Title: Drosophila melanogaster Dmel\CG2663, Uncharacterized protein, isoform A

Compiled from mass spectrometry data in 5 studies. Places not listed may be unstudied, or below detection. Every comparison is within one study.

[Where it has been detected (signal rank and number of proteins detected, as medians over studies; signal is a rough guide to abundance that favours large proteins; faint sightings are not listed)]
• whole body; no. 1500 of 4300 (2 studies, 1300 to 1700)
• prepupa; no. 3000 of 6900 (1 study)
• larva; no. 3100 of 5100 (2 studies)
• testis; no. 3600 of 5700 (1 study)

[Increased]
• whole third instar Drosophila melanogaster larvae; heterozygous dilp1 mutation vs mtDNA mutator alone: 1.7x (n=4)

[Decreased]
• whole third instar Drosophila melanogaster larvae; POLγ exonuclease-deficient mtDNA mutator vs tamas wild-type control: 1.6x (n=4)